Title: ROHU_009583 (Lysosome membrane 2-like protein) in Labeo rohita [A0A498M7K2]

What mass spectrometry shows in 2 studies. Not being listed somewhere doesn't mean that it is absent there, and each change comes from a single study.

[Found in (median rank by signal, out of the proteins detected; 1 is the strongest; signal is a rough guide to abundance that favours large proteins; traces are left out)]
- intestine [rank 600 of 2000 (1 study)]
- kidney (Labeo rohita with Edwardsiella tarda) [rank 390 of 660 (1 study)]
- kidney [rank 490 of 820 (1 study)]